## fumB – Fumarate hydratase class I, subunit B, Clostridioides difficile

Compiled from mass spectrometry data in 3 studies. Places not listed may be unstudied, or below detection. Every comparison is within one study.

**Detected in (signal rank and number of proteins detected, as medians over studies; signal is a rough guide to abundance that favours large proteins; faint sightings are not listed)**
- cultured cells (Clostridioides difficile with Agathobacter rectalis): #590 of 1700 (1 study)
- cultured cells: #640 of 1500 (2 studies, 480 to 800)
- spores: #750 of 1100 (1 study)